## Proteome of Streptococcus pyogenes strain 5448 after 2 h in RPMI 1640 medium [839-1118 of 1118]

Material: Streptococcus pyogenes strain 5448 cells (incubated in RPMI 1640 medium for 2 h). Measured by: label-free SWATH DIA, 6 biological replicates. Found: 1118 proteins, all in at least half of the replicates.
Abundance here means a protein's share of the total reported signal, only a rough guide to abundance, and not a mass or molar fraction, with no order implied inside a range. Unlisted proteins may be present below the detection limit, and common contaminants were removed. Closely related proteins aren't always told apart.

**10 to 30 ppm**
WP_002981964.1 (23S rRNA (pseudouridine(1915)-N(3))-methyltransferase RlmH)
WP_002982011.1 (YitT family protein)
WP_002982188.1 (transcriptional regulator Spx)
WP_002982312.1 (CtsR family transcriptional regulator)
WP_002982339.1 (RidA family protein)
WP_002982833.1 (mechanosensitive ion channel family protein)
WP_002983387.1 (tRNA (guanosine(46)-N7)-methyltransferase TrmB)
WP_002983488.1 (YlxQ-related RNA-binding protein)
WP_002983693.1 (DUF402 domain-containing protein)
WP_002983707.1 (GntR family transcriptional regulator)
WP_002983735.1 (shikimate dehydrogenase)
WP_002983939.1 (recombination protein RecR)
WP_002984547.1 (lipoate--protein ligase family protein)
WP_002984591.1 (putative DNA-binding protein)
WP_002984743.1 (ABC transporter permease)
WP_002984805.1 (HAMP domain-containing histidine kinase)
WP_002984807.1 (response regulator transcription factor)
WP_002984924.1 (LysR family transcriptional regulator)
WP_002984985.1 (response regulator transcription factor)
WP_002984988.1 (GTP pyrophosphokinase family protein)
WP_002984994.1 (peptide deformylase)
WP_002985142.1 (class I SAM-dependent rRNA methyltransferase)
WP_002985439.1 (pyridoxal phosphate-dependent aminotransferase)
WP_002985525.1 (FtsW/RodA/SpoVE family cell cycle protein)
WP_002985692.1 (DUF979 domain-containing protein)
WP_002985780.1 (metal ABC transporter ATP-binding protein)
WP_002985838.1 (DNA replication initiation control protein YabA)
WP_002985847.1 (DUF2129 domain-containing protein)
WP_002985882.1 (phosphatase PAP2 family protein)
WP_002986018.1 (SUF system NifU family Fe-S cluster assembly protein)
WP_002986111.1 (dUTP diphosphatase)
WP_002986431.1 (V-type ATP synthase subunit E)
WP_002986440.1 (hypothetical protein)
WP_002986450.1 (transcriptional regulator)
WP_002987685.1 (amino acid permease)
WP_002987909.1 (L-ribulose-5-phosphate 3-epimerase)
WP_002987925.1 (ParB-like nuclease domain-containing protein)
WP_002987954.1 (metal ABC transporter substrate-binding lipoprotein/laminin-binding adhesin Lmb)
WP_002988136.1 (bifunctional hydroxymethylpyrimidine kinase/phosphomethylpyrimidine kinase)
WP_002988504.1 (LacI family transcriptional regulator)
WP_002988681.1 (hypothetical protein)
WP_002988708.1 (hypothetical protein)
WP_002988711.1 (DUF2800 domain-containing protein)
WP_002988718.1 (DUF2815 family protein)
WP_002988807.1 (streptodornase Sda1)
WP_002989211.1 (O-methyltransferase)
WP_002989626.1 (alkylphosphonate utilization protein)
WP_002989760.1 (DNA-binding protein)
WP_002989774.1 (DUF1836 domain-containing protein)
WP_002989835.1 (gamma-glutamyl-gamma-aminobutyrate hydrolase family protein)
WP_002989837.1 (AI-2E family transporter)
WP_002990002.1 (AI-2E family transporter)
WP_002990114.1 (cystathionine beta-lyase)
WP_002990246.1 (LysR family transcriptional regulator)
WP_002990257.1 (bifunctional folylpolyglutamate synthase/dihydrofolate synthase)
WP_002990394.1 (transporter substrate-binding domain-containing protein)
WP_002990451.1 (DUF1694 domain-containing protein)
WP_002990577.1 (prolipoprotein diacylglyceryl transferase)
WP_002990670.1 (ribonuclease III)
WP_002990714.1 (DUF969 domain-containing protein)
WP_002990984.1 (RNA methyltransferase)
WP_002991277.1 (DeoR/GlpR transcriptional regulator)
WP_002991426.1 (energy-coupling factor transporter transmembrane protein EcfT)
WP_002991836.1 (ABC transporter permease)
WP_002992890.1 (NADH-dependent flavin oxidoreductase)
WP_002994966.1 (thymidine kinase)
WP_003050130.1 (F0F1 ATP synthase subunit A)
WP_003056952.1 (TlyA family rRNA (cytidine-2'-O)-methyltransferase)
WP_003059481.1 (ABC transporter ATP-binding protein)
WP_009880895.1 (NAD(P)/FAD-dependent oxidoreductase)
WP_010921774.1 (phosphoribosylformylglycinamidine cyclo-ligase)
WP_010921807.1 (deoxynucleoside kinase)
WP_010921867.1 (carbonic anhydrase)
WP_010921879.1 (MurR/RpiR family transcriptional regulator)
WP_010921882.1 (thiamine diphosphokinase)
WP_010921886.1 (DUF2207 domain-containing protein)
WP_010921892.1 (ABC transporter permease)
WP_010921897.1 (class I SAM-dependent methyltransferase)
WP_010921909.1 (GNAT family N-acetyltransferase)
WP_010921917.1 (site-specific tyrosine recombinase XerD)
WP_010921919.1 (rRNA pseudouridine synthase)
WP_010921921.1 (methyltransferase domain-containing protein)
WP_010921931.1 (DNA polymerase III subunit delta')
WP_010921943.1 (class 1b ribonucleoside-diphosphate reductase subunit alpha)
WP_010921956.1 (hypothetical protein)
WP_010921964.1 (peptide-methionine (S)-S-oxide reductase MsrA)
WP_010921975.1 (DNA-formamidopyrimidine glycosylase)
WP_010922016.1 (PTS beta-glucoside transporter subunit IIBCA)
WP_010922046.1 (HAD family phosphatase)
WP_010922049.1 (ABC transporter permease)
WP_010922126.1 (ATP-dependent nuclease subunit B)
WP_010922133.1 (glycosyltransferase)
WP_010922139.1 (chorismate synthase)
WP_010922140.1 (YlbF/YmcA family competence regulator)
WP_010922162.1 (CCA tRNA nucleotidyltransferase)
WP_010922165.1 (HAMP domain-containing histidine kinase)
WP_010922166.1 (mevalonate kinase)
WP_010922167.1 (diphosphomevalonate decarboxylase)
WP_010922172.1 (thymidylate synthase)
WP_010922177.1 (arsenate reductase (glutaredoxin))
WP_010922187.1 (rhodanese-related sulfurtransferase)
WP_010922278.1 (D-alanyl-D-alanine carboxypeptidase)
WP_010922292.1 (hypothetical protein)
WP_010922309.1 (VOC family protein)
WP_010922328.1 (citrate lyase acyl carrier protein)
WP_010922360.1 (23S rRNA methyltransferase)
WP_010922366.1 (ABC transporter ATP-binding protein)
WP_010922383.1 (sugar ABC transporter permease)
WP_010922387.1 (sugar ABC transporter permease)
WP_010922435.1 (DNA polymerase III subunit delta)
WP_010922482.1 (DUF2140 family protein)
WP_010922483.1 (SGNH/GDSL hydrolase family protein)
WP_010922488.1 (amino acid ABC transporter ATP-binding protein)
WP_010922494.1 (cell division protein FtsQ/DivIB)
WP_010922507.1 (response regulator)
WP_010922530.1 (alpha-mannosidase)
WP_010922579.1 (CopY/TcrY family copper transport repressor)
WP_010922583.1 (ABC transporter permease)
WP_010922601.1 (D-alanyl-D-alanine carboxypeptidase family protein)
WP_010922620.1 (holo-ACP synthase)
WP_010922656.1 (restriction endonuclease subunit S)
WP_010922668.1 (hypothetical protein)
WP_010922690.1 (streptokinase)
WP_010922697.1 (16S rRNA (uracil(1498)-N(3))-methyltransferase)
WP_010922700.1 (aminodeoxychorismate synthase component I)
WP_010922708.1 (ABC transporter ATP-binding protein)
WP_010922717.1 (HAMP domain-containing histidine kinase)
WP_010922721.1 (streptodornase B)
WP_010922724.1 (glycyl radical protein)
WP_010922737.1 (formate--tetrahydrofolate ligase)
WP_010922775.1 (YitT family protein)
WP_010922781.1 (CoA pyrophosphatase)
WP_010922796.1 (insulinase family protein)
WP_010922800.1 (S4 domain-containing protein YaaA)
WP_011285355.1 (thioredoxin family protein)
WP_011285373.1 (nucleoside deaminase)
WP_011285450.1 (U32 family peptidase)
WP_011285474.1 (neutral zinc metallopeptidase)
WP_011285477.1 (DNA primase)
WP_011285488.1 (orotidine-5'-phosphate decarboxylase)
WP_011285654.1 (hyaluronidase)
WP_011285676.1 (helix-turn-helix transcriptional regulator)
WP_011285749.1 (fructose-6-phosphate aldolase)
WP_015055903.1 (nicotine adenine dinucleotide glycohydrolase)
WP_015055916.1 (HAMP domain-containing histidine kinase)
WP_047343324.1 (ATP-dependent RecD-like DNA helicase)
WP_047343330.1 (bifunctional folylpolyglutamate synthase/dihydrofolate synthase)
WP_047343334.1 (lysis inhibitor protein)

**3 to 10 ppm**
WP_002982219.1 (anaerobic ribonucleoside-triphosphate reductase activating protein)
WP_002982344.1 (50S ribosomal protein L33)
WP_002982409.1 (transcriptional regulator)
WP_002982520.1 (ABC transporter permease)
WP_002982870.1 (50S ribosomal protein L28)
WP_002983795.1 (Crp/Fnr family transcriptional regulator)
WP_002983840.1 (DUF910 family protein)
WP_002984095.1 (GNAT family N-acetyltransferase)
WP_002984424.1 (streptodornase Sda3)
WP_002984588.1 (GntR family transcriptional regulator)
WP_002984598.1 (tyrosine recombinase XerS)
WP_002984942.1 (hypothetical protein)
WP_002985505.1 (DUF1934 domain-containing protein)
WP_002985626.1 (methionine adenosyltransferase)
WP_002985757.1 (YozE family protein)
WP_002985894.1 (segregation/condensation protein B)
WP_002985912.1 (HD domain-containing protein)
WP_002986120.1 (MarR family transcriptional regulator)
WP_002986679.1 (Holliday junction branch migration DNA helicase RuvB)
WP_002986719.1 (DNA repair protein RecO)
WP_002987923.1 (phosphoadenosine phosphosulfate reductase)
WP_002988079.1 (DNA-damage-inducible protein J)
WP_002988132.1 (tRNA pseudouridine(38-40) synthase TruA)
WP_002988700.1 (hypothetical protein)
WP_002988740.1 (site-specific DNA-methyltransferase)
WP_002988768.1 (DUF4355 domain-containing protein)
WP_002988797.1 (hypothetical protein)
WP_002988799.1 (hypothetical protein)
WP_002988895.1 (cell division protein FtsL)
WP_002989522.1 (rRNA pseudouridine synthase)
WP_002989829.1 (cysteine desulfurase)
WP_002990206.1 (N-acetylmuramidase)
WP_002990274.1 (DUF2142 domain-containing protein)
WP_002991019.1 (replication initiation and membrane attachment protein)
WP_002991158.1 (ribonuclease M5)
WP_002991275.1 (sugar-binding transcriptional regulator)
WP_002991372.1 (YitT family protein)
WP_002991890.1 (sensor histidine kinase)
WP_002992103.1 (PTS sugar transporter subunit IIB)
WP_002993300.1 (helix-turn-helix transcriptional regulator)
WP_002994152.1 (SsrA-binding protein SmpB)
WP_002994177.1 (glycosyltransferase family 2 protein)
WP_002994668.1 (low molecular weight phosphotyrosine protein phosphatase)
WP_002995374.1 (ABC transporter ATP-binding protein)
WP_003056941.1 (polyprenyl synthetase family protein)
WP_009880737.1 (UDP-glucose 6-dehydrogenase HasB)
WP_010921767.1 (tRNA lysidine(34) synthetase TilS)
WP_010921771.1 (phosphoribosylaminoimidazolesuccinocarboxamide synthase)
WP_010921773.1 (amidophosphoribosyltransferase)
WP_010921779.1 (abortive infection protein)
WP_010921802.1 (class I SAM-dependent methyltransferase)
WP_010921817.1 (hypothetical protein)
WP_010921851.1 (DUF975 family protein)
WP_010921859.1 (hypothetical protein)
WP_010921923.1 (pyruvate formate lyase-activating protein)
WP_010921924.1 (DUF1803 domain-containing protein)
WP_010921941.1 (class 1b ribonucleoside-diphosphate reductase subunit beta)
WP_010921950.1 (hypothetical protein)
WP_010921951.1 (3-oxoacyl-ACP reductase)
WP_010921953.1 (MFS transporter)
WP_010921976.1 (dephospho-CoA kinase)
WP_010921993.1 (coenzyme F420-0:L-glutamate ligase)
WP_010922025.1 (glycosyl hydrolase 25 family protein)
WP_010922043.1 (RpiB/LacA/LacB family sugar-phosphate isomerase)
WP_010922051.1 (bifunctional DnaQ family exonuclease/ATP-dependent helicase)
WP_010922098.1 (GntR family transcriptional regulator)
WP_010922108.1 (streptolysin S biosynthesis dehydrogenase SagB)
WP_010922131.1 (glycosyltransferase family 2 protein)
WP_010922168.1 (phosphomevalonate kinase)
WP_010922181.1 (amidase)
WP_010922192.1 (DnaD domain-containing protein)
WP_010922233.1 (peptide ABC transporter substrate-binding protein)
WP_010922241.1 (polysaccharide lyase 8 family protein)
WP_010922250.1 (TIGR01906 family membrane protein)
WP_010922263.1 (sugar O-acetyltransferase)
WP_010922291.1 (ClC family H(+)/Cl(-) exchange transporter)
WP_010922301.1 (FAD:protein FMN transferase)
WP_010922343.1 (NAD-dependent deacetylase)
WP_010922359.1 (phosphate ABC transporter permease subunit PstC)
WP_010922361.1 (inositol monophosphatase family protein)
WP_010922364.1 (restriction endonuclease subunit S)
WP_010922370.1 (cation diffusion facilitator family transporter)
WP_010922386.1 (sugar ABC transporter permease)
WP_010922408.1 (YihY/virulence factor BrkB family protein)
WP_010922527.1 (glycoside hydrolase family 1 protein)
WP_010922545.1 (3-oxoacid CoA-transferase subunit B)
WP_010922580.1 (alpha/beta hydrolase)
WP_010922586.1 (Cof-type HAD-IIB family hydrolase)
WP_010922609.1 (ATP-dependent DNA helicase RecG)
WP_010922622.1 (ROK family protein)
WP_010922646.1 (GntR family transcriptional regulator)
WP_010922665.1 (type II toxin-antitoxin system RelE/ParE family toxin)
WP_010922701.1 (aminodeoxychorismate/anthranilate synthase component II)
WP_010922728.1 (RluA family pseudouridine synthase)
WP_010922735.1 (glutamate formimidoyltransferase)
WP_010922783.1 (DUF4097 domain-containing protein)
WP_011285293.1 (CadD family cadmium resistance transporter)
WP_011285363.1 (V-type ATP synthase subunit I)
WP_011285434.1 (UDP-glucose/GDP-mannose dehydrogenase family protein)
WP_011285435.1 (type II toxin-antitoxin system RelE/ParE family toxin)
WP_011285493.1 (FAD-binding oxidoreductase)
WP_011285511.1 (sensor histidine kinase)
WP_011285572.1 (DUF1642 domain-containing protein)
WP_011285576.1 (single-stranded DNA-binding protein)
WP_011285577.1 (siphovirus Gp157 family protein)
WP_011285626.1 (DNA recombination protein RecT)
WP_011285644.1 (sensor histidine kinase)
WP_011285734.1 (DUF3013 family protein)
WP_011285767.1 (insulinase family protein)
WP_015055942.1 (extracellular solute-binding protein)
WP_015056014.1 (YhgE/Pip domain-containing protein)
WP_047343328.1 (HAMP domain-containing histidine kinase)
WP_047343332.1 (collagen-like protein)
WP_076640025.1 (DUF1542 domain-containing protein)

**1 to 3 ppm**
WP_002985059.1 (TetR/AcrR family transcriptional regulator)
WP_002986100.1 (response regulator transcription factor)
WP_002986113.1 (epoxyqueuosine reductase QueH)
WP_002988758.1 (phage portal protein)
WP_002988790.1 (peptidase)
WP_002988900.1 (phospho-N-acetylmuramoyl-pentapeptide-transferase)
WP_002990272.1 (pore forming protein ebsA)
WP_002992853.1 (PTS lactose/cellobiose transporter subunit IIA)
WP_002994010.1 (hypothetical protein)
WP_010921766.1 (serine hydrolase)
WP_010921890.1 (D-alanyl-D-alanine carboxypeptidase)
WP_010922040.1 (glycoside hydrolase family 88 protein)
WP_010922150.1 (glycerophosphodiester phosphodiesterase)
WP_010922532.1 (RNA methyltransferase)
WP_011285364.1 (V-type ATP synthase subunit F)
WP_011285688.1 (ATP-binding cassette domain-containing protein)
WP_032459868.1 (helicase-exonuclease AddAB subunit AddA)

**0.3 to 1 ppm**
WP_010922689.1 (PucR family transcriptional regulator)